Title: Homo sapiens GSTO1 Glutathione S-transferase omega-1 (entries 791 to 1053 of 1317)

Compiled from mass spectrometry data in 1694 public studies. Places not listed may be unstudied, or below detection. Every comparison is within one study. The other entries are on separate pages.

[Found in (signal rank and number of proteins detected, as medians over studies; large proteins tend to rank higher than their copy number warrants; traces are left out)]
* prostate cancer cells | no. 1300 of 7100 (3 studies, 470 to 2100)
* B-ALL cells | no. 660 of 1800 (1 study)
* urine | no. 720 of 2100 (6 studies, 480 to 960)
* diffuse intrinsic pontine glioma cells | no. 800 of 2600 (1 study)
* PEO1 cells | no. 1200 of 6300 (1 study)
* SW1710 cells | no. 790 of 2500 (1 study)
* NCI-H1650 cells | no. 910 of 3300 (1 study)
* metastatic pancreatic ductal adenocarcinoma tumor | no. 1300 of 7000 (1 study)
* HSMM-C3 cells | no. 1000 of 4100 (1 study)
* sensorimotor cortex | no. 900 of 3200 (1 study)
* spleen | no. 910 of 3200 (1 study)
* SK-N-BE(2)-C cells | no. 1100 of 4700 (1 study)
* pancreatic tumor epithelium | no. 920 of 3200 (1 study)
* iPSC-derived neural cells | no. 1500 of 8300 (1 study)
* ReN-derived astrocytes | no. 790 of 2300 (1 study)
* differentiated neurons | no. 930 of 3200 (1 study)
* SK-N-BE(2) cells (Homo sapiens with Human alphaherpesvirus 3) | no. 1200 of 5600 (1 study)
* iPSC-derived midbrain progenitor cells | no. 1300 of 6700 (1 study)
* sperm | no. 950 of 3300 (8 studies, middle half 710 to 1400)
* cortex-derived Silk-Ovarioids | no. 400 of 580 (1 study)
* cerebrospinal fluid | no. 530 of 1000 (7 studies, 320 to 1000)
* RPMI-8226 cells | no. 1300 of 6200 (2 studies, 700 to 1900)
* HFE cells | no. 690 of 1700 (1 study)
* inner annulus fibrosus | no. 520 of 970 (1 study)
* lung alveoli | no. 690 of 1700 (1 study)
* brainstem organoids | no. 940 of 3000 (1 study)
* stem cell-derived cerebral organoids | no. 1300 of 5600 (1 study)
* 1BR3-hTERT cells | no. 1500 of 7400 (1 study)
* BT12 cells | no. 830 of 2400 (1 study)
* SNU-475 cells | no. 550 of 1000 (1 study)
* AMO-1 cells | no. 1100 of 3900 (2 studies, 840 to 1300)
* cultured breast cell line | no. 1400 of 6900 (1 study)
* appendix | no. 780 of 2000 (1 study)
* KBM-7 cells | no. 1500 of 7500 (1 study)
* blood serum | no. 550 of 980 (2 studies, 340 to 750)
* OPM-2 cells | no. 1600 of 8100 (1 study)
* embryo | no. 610 of 1200 (1 study)
* iPSC-derived cortical neurons | no. 1300 of 5500 (2 studies, 680 to 1900)
* gingival epithelial cells | no. 600 of 1100 (1 study)
* ventricular zone | no. 900 of 2600 (1 study)
* urothelial tumoroids | no. 1100 of 3800 (1 study)
* naive pluripotent stem cells | no. 1200 of 4300 (1 study)
* adrenal medulla | no. 890 of 2400 (1 study)
* aqueous humor | no. 600 of 1100 (3 studies, 540 to 850)
* SU.86.86 cells | no. 1600 of 7900 (1 study)
* cortical organoids | no. 1300 of 4900 (4 studies, 890 to 1400)
* dental plaque (microbial community with Homo sapiens) | no. 910 of 2500 (1 study)
* renal proximal tubular epithelial cells | no. 1600 of 7500 (1 study)
* renal proximal tubular epithelial cells (Homo sapiens with BK polyomavirus) | no. 1600 of 7500 (1 study)
* CHME3 cells | no. 1100 of 3800 (1 study)
* esophageal epithelium | no. 930 of 2500 (1 study)
* PeTa cells | no. 1100 of 3700 (1 study)
* embryonic stem cells | no. 1600 of 7100 (6 studies, 410 to 2900)
* BE(2)-C cells | no. 1400 of 5400 (2 studies, 780 to 2000)
* low-grade serous ovarian cancer cells | no. 1100 of 3400 (1 study)
* SK-BR-3 cells | no. 1400 of 5600 (3 studies, 1300 to 1500)
* MKL-1 cells (Homo sapiens with Merkel cell polyomavirus) | no. 1200 of 3900 (1 study)
* iPS cells | no. 1200 of 3800 (4 studies, 170 to 1600)
* T47D cells | no. 1200 of 3800 (3 studies, 1100 to 3400)
* mature scar | no. 740 of 1400 (1 study)
* alveoli | no. 740 of 1400 (1 study)
* breast cell lines | no. 960 of 2300 (1 study)
* PC-3 and PC-3M cells | no. 1000 of 2600 (1 study)
* LUHMES cells | no. 1400 of 4700 (2 studies, 790 to 2000)
* myospheres | no. 1000 of 2500 (1 study)
* HFF cells infected with parasites (Toxoplasma gondii with Homo sapiens) | no. 1300 of 4000 (1 study)
* NP/inner annulus fibrosus | no. 650 of 990 (1 study)
* bile duct | no. 1100 of 2800 (2 studies, 590 to 1600)
* brain organoids (Homo sapiens with Oropouche virus) | no. 1500 of 5200 (1 study)
* small airway | no. 1100 of 2600 (1 study)
* SF188 cells | no. 1100 of 2800 (1 study)
* WaGa cells (Homo sapiens with Merkel cell polyomavirus) | no. 1400 of 4200 (1 study)
* A673 cells | no. 1700 of 5900 (2 studies, 1200 to 2100)
* MDA-MB-435 cells | no. 980 of 2000 (1 study)
* LGG275 astrocytoma cells | no. 1600 of 5300 (1 study)
* cortical neurons | no. 1000 of 2200 (1 study)
* saliva (microbial community with Homo sapiens) | no. 780 of 1100 (1 study)
* teratoma | no. 1400 of 3400 (1 study)
* SUIT-2.028 cells | no. 980 of 1700 (1 study)
* blastocyst | no. 1800 of 5800 (1 study)
* RT-112 cells | no. 1200 of 2600 (2 studies, 1000 to 1400)
* JJN-3 cells | no. 2200 of 8400 (1 study)
* BT-20 cells | no. 1800 of 6000 (2 studies, 540 to 3200)
* Patu-T cells | no. 1300 of 2800 (1 study)
* NCI-H929 cells | no. 2200 of 8500 (1 study)
* BPH1 cells | no. 970 of 1600 (1 study)
* TIG-3 cells | no. 2000 of 6700 (1 study)
* VM-Cub-1 cells | no. 1300 of 2400 (1 study)
* lung airway cells | no. 1000 of 1500 (1 study)
* proximal tubular epithelial cells | no. 2100 of 6400 (1 study)
* BeWo b30 cells | no. 1700 of 4000 (1 study)
* 2-cell embryo | no. 2100 of 6100 (1 study)
* germinal vesicle oocytes | no. 2100 of 6000 (1 study)
* tumor | no. 2200 of 6200 (1 study)
* RH36 cells | no. 1800 of 4300 (1 study)
* neural stem cell spheroids | no. 1400 of 2600 (1 study)
* embryoid bodies | no. 2400 of 7200 (1 study)
* cortical plate | no. 1500 of 2600 (1 study)
* glioblastoma primary cells | no. 1700 of 3200 (1 study)
* NUGC-4 cells | no. 1500 of 2300 (1 study)
* MKN45 cells | no. 1600 of 2400 (1 study)
* frontal lobe | no. 1700 of 3000 (1 study)
* HBLAK cells | no. 1600 of 2400 (1 study)
* IMR-32 cells | no. 1800 of 3200 (1 study)
* iPSC-derived cardioids | no. 2300 of 4600 (1 study)
* N/TERT-1 keratinocytes | no. 2800 of 6900 (1 study)
* glioblastoma stem cells | no. 2100 of 3400 (1 study)
* intracellular in epithelial cells (Pseudomonas aeruginosa with Homo sapiens) | no. 2400 of 4200 (1 study)
* pluripotent stem cell-derived neurons | no. 2500 of 4100 (1 study)
* D283 Med cells | no. 5500 of 9600 (1 study)

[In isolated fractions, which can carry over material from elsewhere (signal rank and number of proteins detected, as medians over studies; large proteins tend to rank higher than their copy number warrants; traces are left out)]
* engineered vascular tissue, soluble extract | no. 49 of 8100 (1 study)
* foreskin fibroblasts, cytoplasm | no. 80 of 5900 (1 study)
* RKO cells, culture medium | no. 57 of 2200 (1 study)
* fibroblasts, cytosol (Homo sapiens with Murine respirovirus) | no. 97 of 5900 (1 study)
* engineered vascular tissue, ECM-enriched extract (guanidine) | no. 120 of 7800 (1 study)
* fibroblasts, cytosol | no. 110 of 6100 (1 study)
* U937 cells, culture medium | no. 64 of 2100 (1 study)
* MDA-MB-231 cells, cytosol | no. 94 of 4200 (1 study)
* IMR-90 cells, soluble fraction | no. 120 of 7100 (1 study)
* HS-5 cells, culture medium | no. 70 of 1900 (1 study)
* retina, lysis buffer extract | no. 110 of 4400 (1 study)
* HEK293F cells, cytoplasm | no. 140 of 5700 (1 study)
* COLO 205 cells, culture medium | no. 87 of 2200 (1 study)
* HT-29 cells, culture medium | no. 93 of 2200 (1 study)
* Caco-2 cells, culture medium | no. 96 of 2100 (2 studies, 79 to 110)
* platelets, secretome | no. 93 of 1900 (1 study)
* liver, S9 fraction | no. 63 of 850 (1 study)
* liver, RIPA-soluble fraction | no. 110 of 2200 (1 study)
* pancreatic stellate cells, culture medium | no. 110 of 2100 (1 study)
* LoVo cells, culture medium | no. 110 of 2100 (1 study)
* LS1034 cells, culture medium | no. 180 of 5700 (1 study)
* neutrophils, cytosol | no. 96 of 1500 (1 study)
* SW480 cells, culture medium | no. 150 of 3700 (2 studies, 120 to 190)
* lung, soluble fraction | no. 120 of 2300 (1 study)
* BEAS-2B cells, cytoplasm | no. 170 of 3800 (1 study)
* HEK293 cells, culture medium | no. 140 of 2500 (1 study)
* apoptotic bodies, extracellular vesicles | no. 140 of 2200 (1 study)
* blood, depleted of abundant proteins | no. 79 of 710 (1 study)
* pancreatic ductal adenocarcinoma cells, secretome | no. 170 of 3100 (1 study)
* HEK293 cells, soluble fraction | no. 210 of 4300 (1 study)
* adipose-derived mesenchymal stromal cells, culture medium | no. 200 of 3700 (2 studies, 190 to 200)
* monocyte-derived macrophages, culture medium | no. 99 of 930 (1 study)
* bronchoalveolar lavage fluid, depleted of abundant proteins | no. 120 of 1200 (2 studies, 89 to 140)
* HCT116 cells, culture medium | no. 170 of 2400 (2 studies, 130 to 210)
* platelets, extracellular vesicles | no. 97 of 810 (1 study)
* HPDE cells, culture medium | no. 150 of 2000 (1 study)
* THP-1 macrophages, culture medium | no. 120 of 1200 (3 studies, 96 to 360)
* HEK293F cells, cytosol | no. 190 of 2900 (1 study)
* HEK293 cells, cytosol | no. 210 of 3500 (1 study)
* HepG2 cells, culture medium | no. 120 of 1100 (1 study)
* K562 cells, NP-40-soluble fraction | no. 260 of 5400 (1 study)
* BxPC-3 cells, culture medium | no. 180 of 2600 (1 study)
* HepaRG cells, culture medium | no. 93 of 640 (1 study)
* HNSCC cell lines, culture medium | no. 200 of 3000 (1 study)
* retina, RIPA buffer extract | no. 260 of 4600 (1 study)
* neutrophils, neutrophil extracellular traps | no. 100 of 640 (1 study)
* brain white matter, myelin | no. 270 of 4600 (1 study)
* primary hepatocytes, culture medium | no. 120 of 870 (1 study)
* hippocampus, lysis buffer extract | no. 270 of 4300 (1 study)
* amniotic fluid, extracellular vesicles | no. 240 of 3400 (3 studies, 130 to 280)
* PANC-1 cells, culture medium | no. 200 of 2200 (2 studies, 190 to 210)
* HUVEC, culture medium | no. 240 of 3100 (1 study)
* SUIT-2 cells, culture medium | no. 190 of 1900 (1 study)
* brain microvascular endothelial cells, culture medium | no. 180 of 1700 (1 study)
* MDA-MB-231 cells, culture medium | no. 240 of 2700 (3 studies, 52 to 340)
* umbilical vein endothelial cells, mitochondria (Homo sapiens with Acinetobacter baumannii) | no. 230 of 2600 (1 study)
* WI-26 fibroblasts, culture medium | no. 210 of 2000 (1 study)
* MIA PaCa-2 cells, soluble fraction | no. 220 of 2000 (1 study)
* THP-1 cells, culture medium | no. 220 of 2000 (1 study)
* LNCaP cells, extracellular vesicles | no. 310 of 3800 (1 study)
* H522 cells, culture medium | no. 180 of 1300 (1 study)
* PLB-985 cells, extracellular vesicles | no. 200 of 1500 (1 study)
* Huh7 cells, culture medium | no. 190 of 1400 (1 study)
* vascular smooth muscle cells, extracellular vesicles | no. 330 of 3900 (1 study)
* blood plasma, extracellular vesicles | no. 240 of 2000 (4 studies, 95 to 740)
* PLB-985 cells, extracellular vesicles (Homo sapiens with Aspergillus fumigatus) | no. 210 of 1500 (1 study)
* brain, total lysate | no. 180 of 1100 (1 study)
* lung cancer cell lines, culture medium | no. 350 of 4100 (1 study)
* leukocyte- and platelet-rich fibrin, culture medium | no. 170 of 900 (1 study)
* HBEC3-KT cells, culture medium | no. 120 of 460 (1 study)
* LAPC-4 cells, extracellular vesicles | no. 420 of 5600 (1 study)
* white matter, extracellular vesicles | no. 340 of 3500 (1 study)
* fibroblasts, culture medium | no. 210 of 1300 (1 study)
* AsPC-1 cells, culture medium | no. 210 of 1300 (1 study)
* brain, extracellular vesicles | no. 290 of 2400 (2 studies, 180 to 400)
* pancreatic cancer cell lines, culture medium | no. 380 of 4100 (1 study)
* frontal cortex, aggregate-depleted supernatant | no. 240 of 1500 (1 study)
* keratinocytes, culture medium | no. 250 of 1600 (1 study)
* 3D bone model, culture medium | no. 290 of 2300 (1 study)
* virions (Human betaherpesvirus 5 with Homo sapiens) | no. 320 of 2800 (1 study)
* HEK293T cells, REEP5-positive ER membrane vesicles | no. 380 of 3700 (1 study)
* glioblastoma cells, culture medium | no. 300 of 2300 (2 studies, 290 to 310)
* MIA PaCa-2 cells, culture medium | no. 320 of 2600 (2 studies, 310 to 330)
* endothelial cells, soluble fraction | no. 140 of 530 (1 study)
* liver, mitochondria | no. 140 of 520 (1 study)
* dental pulp stem cells, culture medium | no. 300 of 2300 (1 study)
* liver, low-speed pellet | no. 380 of 3600 (1 study)
* spinal cord, synaptoneurosomes | no. 480 of 5500 (1 study)
* HT-29 cells, extracellular vesicles | no. 310 of 2300 (1 study)
* MHCC97L cells, culture medium | no. 220 of 1100 (1 study)
* liver, RIPA-insoluble fraction | no. 270 of 1600 (1 study)
* liver, microsomes | no. 420 of 3800 (1 study)
* blood plasma, depleted of abundant proteins | no. 320 of 2200 (9 studies, middle half 220 to 420)
* HBEC34-KT cells, culture medium | no. 260 of 1400 (1 study)
* MDA-MB-231 cells, extracellular vesicles | no. 310 of 1900 (4 studies, 240 to 400)
* Brodmann area 39 cortex, sarkosyl-insoluble fraction | no. 250 of 1200 (1 study)
* SW1573 cells, culture medium | no. 220 of 970 (1 study)
* A431 cells, culture medium | no. 240 of 1100 (1 study)
* iPSC-derived astrocytes, culture medium | no. 400 of 3100 (1 study)
* breast cancer bone metastatic cells, Dact1 condensates | no. 240 of 1100 (1 study)
* trophectoderm stem cells, extracellular vesicles | no. 350 of 2300 (1 study)
* SiHa cells, cytoplasm | no. 340 of 2200 (1 study)
* mesenchymal stromal cells, extracellular vesicles | no. 350 of 2200 (1 study)
* H1975 cells, culture medium | no. 260 of 1200 (1 study)
* aorta, whole extract | no. 330 of 2000 (1 study)
* seminal plasma, extracellular vesicles | no. 360 of 2200 (1 study)
* HCT116 cells, cytoplasm | no. 420 of 3000 (2 studies, 270 to 560)
* brain microvascular endothelial cells, extracellular vesicles | no. 300 of 1500 (1 study)
* H1650 cells, culture medium | no. 210 of 730 (1 study)
* colorectal cancer organoids, culture medium | no. 480 of 3700 (1 study)
* PC-3 cells, extracellular vesicles | no. 480 of 3600 (1 study)
* ASC52telo cells, extracellular vesicles | no. 490 of 3700 (1 study)
* HaCaT cells, culture medium | no. 240 of 890 (2 studies, 160 to 330)
* MEG-01 cells, secretome | no. 400 of 2300 (1 study)
* LN-308 cells, culture medium | no. 270 of 1100 (1 study)
* A549 cells, late endosomes (Homo sapiens with Influenza A virus) | no. 710 of 7200 (1 study)
* H2228 cells, culture medium | no. 310 of 1300 (1 study)
* BJ fibroblasts, protein aggregates | no. 330 of 1500 (1 study)
* mesenchymal stem cells, culture medium | no. 270 of 950 (1 study)
* hemodialysis filter membrane eluate, eluate | no. 280 of 1000 (1 study)
* aorta, anion exchange late peak | no. 360 of 1700 (1 study)
* breast cancer cell lines, culture medium | no. 340 of 1500 (1 study)
* myotubes, culture medium | no. 450 of 2500 (1 study)
* LoVo cells, extracellular vesicles | no. 410 of 2000 (1 study)
* Jurkat cells, extracellular vesicles | no. 590 of 4100 (2 studies, 580 to 600)
* adipocytes, culture medium | no. 370 of 1600 (1 study)
* prefrontal cortex, large extracellular vesicles | no. 300 of 1100 (1 study)
* MDA-MB-468 cells, culture medium | no. 460 of 2400 (1 study)
* cancer-associated fibroblasts, culture medium | no. 610 of 4100 (1 study)
* aorta, heparin cation exchange peak | no. 420 of 1900 (1 study)
* bronchial epithelial cells, mucus | no. 610 of 4000 (1 study)
* PANC-1 cells, extracellular vesicles | no. 490 of 2500 (1 study)
* pancreatic cancer cells, culture medium | no. 360 of 1300 (1 study)
* colorectal cancer cell lines, culture medium | no. 640 of 4100 (1 study)
* ARPE-19 cells, extracellular vesicles | no. 410 of 1700 (1 study)
* urine, extracellular vesicles | no. 480 of 2300 (2 studies, 370 to 590)
* MCF-7 cells, extracellular vesicles | no. 480 of 2300 (2 studies, 440 to 530)
* Expi293F cells, extracellular vesicles | no. 540 of 2900 (1 study)
* bone marrow mesenchymal stromal cells, culture medium | no. 460 of 1900 (1 study)
* MDS-L cells, nucleus | no. 510 of 2400 (1 study)
* iPSC-derived cardiomyocytes, culture medium | no. 410 of 1500 (1 study)
* kidney organoids, cellular fraction | no. 680 of 4100 (1 study)
* KE-37 cells, centrosomes | no. 580 of 3000 (1 study)
* nasal epithelial cells, mucus | no. 670 of 4000 (1 study)
* Caco-2 cells, extracellular vesicles | no. 440 of 1700 (1 study)
* DOK cells, migrasomes | no. 520 of 2300 (1 study)
* A549 cells, early endosomes (Homo sapiens with Influenza A virus) | no. 940 of 7400 (1 study)
* cerebral cortex, synaptoneurosomes | no. 800 of 5400 (1 study)
* NCI-H2081 cells, culture medium | no. 410 of 1400 (1 study)
* ascites, extracellular vesicles | no. 590 of 2900 (1 study)
* HCT116 cells, extracellular vesicles | no. 470 of 1800 (1 study)
* hippocampus, RIPA buffer extract | no. 740 of 4200 (1 study)
* angular gyrus, Sarkosyl-soluble fraction | no. 740 of 4000 (1 study)